Title: Proteins co-purifying with Pwp2-GFP versus free GFP in yeast cells expressing the b2-DHFR import clogger

Pwp2-GFP and free GFP were isolated on GFP-Trap beads from Saccharomyces cerevisiae after 5 h of galactose-induced expression of b2-DHFR. This fusion of a cytochrome b2 presequence to DHFR jams the mitochondrial import channels, so other mitochondrial precursors build up in the cytosol. Pwp2 belongs to the UTP-B subcomplex of the small-subunit processome, the nucleolar 90S pre-ribosome.

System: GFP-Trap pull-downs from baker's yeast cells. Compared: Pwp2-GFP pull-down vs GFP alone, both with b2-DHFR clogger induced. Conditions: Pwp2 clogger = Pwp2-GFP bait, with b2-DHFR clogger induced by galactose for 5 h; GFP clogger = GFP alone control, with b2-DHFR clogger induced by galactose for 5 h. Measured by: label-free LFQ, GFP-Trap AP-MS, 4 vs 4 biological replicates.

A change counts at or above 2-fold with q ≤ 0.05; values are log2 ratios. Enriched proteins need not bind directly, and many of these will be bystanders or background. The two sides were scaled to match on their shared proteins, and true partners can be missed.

Of 1082 proteins tested, 163 were enriched.

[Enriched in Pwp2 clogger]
- UTP21, U3 small nucleolar RNA-associated protein 21 [Q06078] [+13.2, 4/4 agree, q=9e-06]
- UTP18, U3 small nucleolar RNA-associated protein 18 [P40362] [+12.7, 4/4 agree, q=1e-08]
- SOF1, Protein SOF1 [P33750] [+7.4, 4/4 agree, q=5e-06]
- ROK1, ATP-dependent RNA helicase ROK1 [P45818] [+6.9, 4/4 agree, q=8e-06]
- SHM1, Serine hydroxymethyltransferase, mitochondrial [P37292] [+6.6, 4/4 agree, q=7e-07]
- IMP4, U3 small nucleolar ribonucleoprotein protein IMP4 [P53941] [+6.4, 4/4 agree, q=9e-08]
- BFR2, Protein BFR2 [Q06631] [+6.4, 4/4 agree, q=3e-06]
- NAN1, NET1-associated nuclear protein 1 [Q02931] [+6.3, 4/4 agree, q=9e-06]
- UTP10, U3 small nucleolar RNA-associated protein 10 [P42945] [+6.2, 4/4 agree, q=2e-06]
- NOP14, Nucleolar complex protein 14 [Q99207] [+6.2, 4/4 agree, q=1e-06]
- BMS1, Ribosome biogenesis protein BMS1 [Q08965] [+6.2, 4/4 agree, q=2e-08]
- ENP2, Ribosome biogenesis protein ENP2 [P48234] [+5.9, 4/4 agree, q=1e-06]
- UTP22, U3 small nucleolar RNA-associated protein 22 [P53254] [+5.5, 4/4 agree, q=5e-07]
- UTP7, U3 small nucleolar RNA-associated protein 7 [P40055] [+5.1, 4/4 agree, q=1e-06]
- PNO1, Pre-rRNA-processing protein PNO1 [Q99216] [+4.9, 4/4 agree, q=2e-06]
- UTP11, U3 small nucleolar RNA-associated protein 11 [P34247] [+4.9, 4/4 agree, q=5e-06]
- MPP10, U3 small nucleolar RNA-associated protein MPP10 [P47083] [+4.8, 4/4 agree, q=2e-08]
- KRE33, RNA cytidine acetyltransferase [P53914] [+4.8, 4/4 agree, q=3e-06]
- KRR1, KRR1 small subunit processome component [P25586] [+4.8, 4/4 agree, q=0.0004]
- IMP3, U3 small nucleolar ribonucleoprotein protein IMP3 [P32899] [+4.7, 4/4 agree, q=1e-06]
- UTP20, U3 small nucleolar RNA-associated protein 20 [P35194] [+4.7, 4/4 agree, q=3e-05]
- RRP5, rRNA biogenesis protein RRP5 [Q05022] [+4.4, 4/4 agree, q=2e-07]
- RIM1, Single-stranded DNA-binding protein RIM1, mitochondrial [P32445] [+4.4, 4/4 agree, q=9e-08]
- MGR1, Mitochondrial inner membrane i-AAA protease supercomplex subunit MGR1 [P25573] [+4.1, 4/4 agree, q=1e-05]
- RRP12, Ribosomal RNA-processing protein 12 [Q12754] [+4.0, 4/4 agree, q=3e-05]
- BUD21, U3 small nucleolar RNA-associated protein 16 [Q08492] [+3.9, 4/4 agree, q=0.007]
- ARO1, Pentafunctional AROM polypeptide [P08566] [+3.8, 4/4 agree, q=1e-05]
- HCA4, ATP-dependent RNA helicase HCA4 [P20448] [+3.3, 4/4 agree, q=6e-05]
- SAS10, Something about silencing protein 10 [Q12136] [+3.1, 4/4 agree, q=3e-05]
- SHY1, Cytochrome oxidase assembly protein SHY1 [P53266] [+3.0, 4/4 agree, q=3e-05]
- MAK21, Ribosome biogenesis protein MAK21 [Q12176] [+2.9, 4/4 agree, q=0.0002]
- TCO89, Target of rapamycin complex 1 subunit TCO89 [Q08921] [+2.9, 4/4 agree, q=9e-05]
- LAT1, Dihydrolipoyllysine-residue acetyltransferase component of pyruvate dehydrogenase complex, mitochondrial [P12695] [+2.9, 4/4 agree, q=2e-06]
- TOR1, Serine/threonine-protein kinase TOR1 [P35169] [+2.7, 4/4 agree, q=0.001]
- CDC48, Cell division control protein 48 [P25694] [+2.6, 4/4 agree, q=1e-05]
- NNF2, Protein NNF2 [P53253] [+2.4, 4/4 agree, q=0.003]
- MGM101, Mitochondrial genome maintenance protein MGM101 [P32787] [+2.3, 4/4 agree, q=5e-06]
- LST8, Target of rapamycin complex subunit LST8 [P41318] [+2.3, 4/4 agree, q=2e-05]
- NPR1, Nitrogen permease reactivator protein [P22211] [+2.1, 4/4 agree, q=1e-05]
- MDJ1, DnaJ homolog 1, mitochondrial [P35191] [+2.1, 4/4 agree, q=5e-06]
- HHF1, Histone H4 [P02309] [+2.0, 4/4 agree, q=2e-06]
- UTP14, U3 small nucleolar RNA-associated protein 14 [Q04500] [+2.0, 4/4 agree, q=0.0003]
- RPS31, Ubiquitin-ribosomal protein eS31 fusion protein [P05759] [+2.0, 4/4 agree, q=0.0003]
- MSS116, ATP-dependent RNA helicase MSS116, mitochondrial [P15424] [+1.8, 4/4 agree, q=3e-06]
- ADH1, Alcohol dehydrogenase 1 [P00330] [+1.8, 4/4 agree, q=2e-05]
- MYO3, Myosin-3 [P36006] [+1.8, 4/4 agree, q=0.002]
- XDJ1, DnaJ protein homolog XDJ1 [P39102] [+1.8, 4/4 agree, q=0.0001]
- HHT1, Histone H3 [P61830] [+1.8, 4/4 agree, q=2e-05]
- PDA1, Pyruvate dehydrogenase E1 component subunit alpha, mitochondrial [P16387] [+1.8, 4/4 agree, q=1e-05]
- SEH1, Nucleoporin SEH1 [P53011] [+1.7, 4/4 agree, q=0.001]
- CYB2, L-lactate dehydrogenase (cytochrome) [P00175] [+1.7, 4/4 agree, q=0.002]
- NOP4, Nucleolar protein 4 [P37838] [+1.6, 4/4 agree, q=0.0003]
- SEA4, SEH-associated protein 4 [P38164] [+1.6, 4/4 agree, q=7e-05]
- YIL108W, Putative zinc metalloproteinase YIL108W [P40483] [+1.6, 4/4 agree, q=0.009]
- HTA2/HTA1, Histone H2A.2 [P04912] [+1.6, 4/4 agree, q=0.0002]
- PHO8, Repressible alkaline phosphatase [P11491] [+1.6, 4/4 agree, q=0.0006]
- AIM24, Altered inheritance of mitochondria protein 24, mitochondrial [P47127] [+1.5, 4/4 agree, q=0.0002]
- HTB2/HTB1, Histone H2B.2 [P02294] [+1.5, 4/4 agree, q=2e-05]
- RLI1, Translation initiation factor RLI1 [Q03195] [+1.5, 4/4 agree, q=0.0002]
- PRP43, Pre-mRNA-splicing factor ATP-dependent RNA helicase PRP43 [P53131] [+1.5, 4/4 agree, q=0.002]
- PKH2, Serine/threonine-protein kinase PKH2 [Q12236] [+1.4, 4/4 agree, q=0.002]
- SEC13, Protein transport protein SEC13 [Q04491] [+1.4, 4/4 agree, q=0.001]
- YDJ1, Mitochondrial protein import protein MAS5 [P25491] [+1.3, 4/4 agree, q=0.0006]
- PWP1, Periodic tryptophan protein 1 [P21304] [+1.3, 4/4 agree, q=0.0006]
- YNR040W, Uncharacterized protein YNR040W [P53736] [+1.3, 4/4 agree, q=0.001]
- KTR3, Probable mannosyltransferase KTR3 [P38130] [+1.3, 4/4 agree, q=4e-05]
- ERJ5, ER-localized J domain-containing protein 5 [P43613] [+1.3, 4/4 agree, q=0.007]
- MCR1, NADH-cytochrome b5 reductase 2 [P36060] [+1.3, 4/4 agree, q=0.01]
- GPT2, Glycerol-3-phosphate O-acyltransferase 2 [P36148] [+1.3, 4/4 agree, q=0.01]
- EFG1, rRNA-processing protein EFG1 [Q3E705] [+1.3, 4/4 agree, q=0.0006]
- DED1, ATP-dependent RNA helicase DED1 [P06634] [+1.2, 4/4 agree, q=0.0001]
- TIF4631, Eukaryotic initiation factor 4F subunit p150 [P39935] [+1.2, 4/4 agree, q=0.004]
- CDC1, Cell division control protein 1 [P40986] [+1.2, 4/4 agree, q=0.0005]
- CAT8, Regulatory protein CAT8 [P39113] [+1.2, 4/4 agree, q=0.001]
- MPM1, Mitochondrial peculiar membrane protein 1 [P40364] [+1.2, 4/4 agree, q=0.001]
- HLJ1, Protein HLJ1 [P48353] [+1.2, 4/4 agree, q=0.0007]
- NAM7, ATP-dependent helicase NAM7 [P30771] [+1.2, 4/4 agree, q=0.002]
- HSP82, ATP-dependent molecular chaperone HSP82 [P02829] [+1.2, 4/4 agree, q=0.01]
- HAS1, ATP-dependent RNA helicase HAS1 [Q03532] [+1.2, 4/4 agree, q=0.006]
- BUD22, Bud site selection protein 22 [Q04347] [+1.1, 4/4 agree, q=0.002]
- IML1, Vacuolar membrane-associated protein IML1 [P47170] [+1.1, 4/4 agree, q=0.0003]
- ERB1, Ribosome biogenesis protein ERB1 [Q04660] [+1.1, 4/4 agree, q=0.02]
- NOB1, 20S-pre-rRNA D-site endonuclease NOB1 [Q08444] [+1.1, 4/4 agree, q=0.01]
- ADH2, Alcohol dehydrogenase 2 [P00331] [+1.1, 4/4 agree, q=0.01]
- SAC7, GTPase-activating protein SAC7 [P17121] [+1.1, 4/4 agree, q=0.0004]
- MAK5, ATP-dependent RNA helicase MAK5 [P38112] [+1.1, 4/4 agree, q=0.004]
- FAR8, Factor arrest protein 8 [Q05040] [+1.1, 4/4 agree, q=0.02]
- PDB1, Pyruvate dehydrogenase E1 component subunit beta, mitochondrial [P32473] [+1.1, 4/4 agree, q=0.0002]
- CHS2, Chitin synthase 2 [P14180] [+1.1, 4/4 agree, q=0.003]
- BRX1, Ribosome biogenesis protein BRX1 [Q08235] [+1.1, 4/4 agree, q=5e-05]
- COP1, Coatomer subunit alpha [P53622] [+1.0, 4/4 agree, q=0.001]
- HMG1, 3-hydroxy-3-methylglutaryl-coenzyme A reductase 1 [P12683] [+1.0, 4/4 agree, q=0.0007]

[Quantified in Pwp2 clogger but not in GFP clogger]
- PWP2, Periodic tryptophan protein 2 [P25635] [4/4 replicates]
- DIP2, U3 small nucleolar RNA-associated protein 12 [Q12220] [4/4 replicates]
- UTP13, U3 small nucleolar RNA-associated protein 13 [Q05946] [4/4 replicates]
- UTP6, U3 small nucleolar RNA-associated protein 6 [Q02354] [4/4 replicates]
- UTP15, U3 small nucleolar RNA-associated protein 15 [Q04305] [4/4 replicates]
- UTP8, U3 small nucleolar RNA-associated protein 8 [P53276] [4/4 replicates]
- SNX4, Sorting nexin-4 [P47057] [4/4 replicates]
- RFA2, Replication factor A protein 2 [P26754] [4/4 replicates]
- RFA1, Replication factor A protein 1 [P22336] [4/4 replicates]
- UTP5, U3 small nucleolar RNA-associated protein 5 [Q04177] [4/4 replicates]
- UTP30, Ribosome biogenesis protein UTP30 [P36144] [4/4 replicates]
- UTP9, U3 small nucleolar RNA-associated protein 9 [P38882] [4/4 replicates]
- UTP4, U3 small nucleolar RNA-associated protein 4 [Q06679] [4/4 replicates]
- ENP1, Essential nuclear protein 1 [P38333] [4/4 replicates]
- NOC4, Nucleolar complex protein 4 [Q06512] [4/4 replicates]
- EMG1, Ribosomal RNA small subunit methyltransferase NEP1 [Q06287] [4/4 replicates]
- RCL1, rRNA processing protein RCL1 [Q08096] [4/4 replicates]
- RMD1, Sporulation protein RMD1 [Q03441] [4/4 replicates]
- RRP7, Ribosomal RNA-processing protein 7 [P25368] [4/4 replicates]
- RFA3, Replication factor A protein 3 [P26755] [4/4 replicates]
- FCF1, rRNA-processing protein FCF1 [Q05498] [4/4 replicates]
- RMD8, Sporulation protein RMD8 [P43620] [4/4 replicates]
- RAD52, DNA repair and recombination protein RAD52 [P06778] [4/4 replicates]
- PIS1, CDP-diacylglycerol--inositol 3-phosphatidyltransferase [P06197] [4/4 replicates]
- RRT14, Regulator of rDNA transcription protein 14 [P40470] [4/4 replicates]
- LIP2, Octanoyltransferase, mitochondrial [Q06005] [4/4 replicates]
- HPC2, Histone promoter control protein 2 [Q01448] [4/4 replicates]
- TKL2, Transketolase 2 [P33315] [4/4 replicates]
- YGR210C, Uncharacterized GTP-binding protein YGR210C [P42942] [4/4 replicates]
- BCK1, Serine/threonine-protein kinase BCK1/SLK1/SSP31 [Q01389] [4/4 replicates]
- MGR3, Mitochondrial inner membrane i-AAA protease supercomplex subunit MGR3 [Q04472] [4/4 replicates]
- FAF1, Protein FAF1 [P40546] [4/4 replicates]
- ATP17, ATP synthase subunit f, mitochondrial [Q06405] [4/4 replicates]
- YSP2, Membrane-anchored lipid-binding protein YSP2 [Q06681] [4/4 replicates]
- YEL043W, Uncharacterized protein YEL043W [P32618] [4/4 replicates]
- LAM4, Membrane-anchored lipid-binding protein LAM4 [P38800] [4/4 replicates]
- TIF6, Eukaryotic translation initiation factor 6 [Q12522] [4/4 replicates]
- AIM36, Altered inheritance of mitochondria protein 36, mitochondrial [Q03798] [4/4 replicates]
- ADE57, Bifunctional purine biosynthetic protein ADE5,7 [P07244] [4/4 replicates]
- PTM1, Membrane protein PTM1 [P32857] [4/4 replicates]
- LAM5, Membrane-anchored lipid-binding protein LAM5 [P43560] [4/4 replicates]
- MNN1, Alpha-1,3-mannosyltransferase MNN1 [P39106] [4/4 replicates]
- RHO1, GTP-binding protein RHO1 [P06780] [4/4 replicates]
- TIM21, Mitochondrial import inner membrane translocase subunit TIM21 [P53220] [4/4 replicates]
- PUP2, Proteasome subunit alpha type-5 [P32379] [4/4 replicates]
- RPL15B, Large ribosomal subunit protein eL15B [P54780] [4/4 replicates]
- SNL1, HSP70 co-chaperone SNL1 [P40548] [4/4 replicates]
- PRP19, Pre-mRNA-processing factor 19 [P32523] [4/4 replicates]
- YCK3, Casein kinase I homolog 3 [P39962] [4/4 replicates]
- ERV41, ER-derived vesicles protein ERV41 [Q04651] [4/4 replicates]
- PGC1, Phosphatidylglycerol phospholipase C [Q08959] [4/4 replicates]
- UBX2, UBX domain-containing protein 2 [Q04228] [4/4 replicates]
- MRPL51, Large ribosomal subunit protein mL43 [Q06090] [4/4 replicates]
- GPI11, Glycosylphosphatidylinositol anchor biosynthesis protein 11 [Q06636] [4/4 replicates]
- TDH2, Glyceraldehyde-3-phosphate dehydrogenase 2 [P00358] [4/4 replicates]
- MCP2, ABC1 family protein MCP2 [Q06567] [4/4 replicates]
- AHP1, Peroxiredoxin AHP1 [P38013] [4/4 replicates]
- MTC5, Maintenance of telomere capping protein 5 [Q03897] [4/4 replicates]
- RPB5, DNA-directed RNA polymerases I, II, and III subunit RPABC1 [P20434] [4/4 replicates]
- POM34, Nucleoporin POM34 [Q12445] [4/4 replicates]
- MST1, Threonine--tRNA ligase, mitochondrial [P07236] [4/4 replicates]
- RTT101, Cullin-8 [P47050] [4/4 replicates]
- VAR1, Small ribosomal subunit protein uS3m [P02381] [4/4 replicates]
- AIM25, Altered inheritance rate of mitochondria protein 25 [P47140] [4/4 replicates]
- SAC6, Fimbrin [P32599] [4/4 replicates]
- SEC23, Protein transport protein SEC23 [P15303] [4/4 replicates]
- RPN3, 26S proteasome regulatory subunit RPN3 [P40016] [4/4 replicates]
- SEN1, Helicase SEN1 [Q00416] [4/4 replicates]
- SIP3, Membrane-anchored lipid-binding protein SIP3 [P38717] [4/4 replicates]
- YDR381C-A, Uncharacterized mitochondrial outer membrane protein YDR381C-A [Q3E6R5] [4/4 replicates]
- MEC1, Serine/threonine-protein kinase MEC1 [P38111] [4/4 replicates]

The UTP-B subunits (Pwp2, Utp21, Utp18, Utp13, Dip2/Utp12, Utp6) and the UTP-A subunits (Utp4, Utp5, Utp8, Utp9, Utp10, Utp15) co-purify with Pwp2, together with further 90S factors such as Imp4, Bms1, Krr1 and Utp20. Replication protein A subunits Rfa1 and Rfa2 were detected only with the bait. Some mitochondrial matrix proteins, including Shm1, Rim1 and Pda1, are also enriched.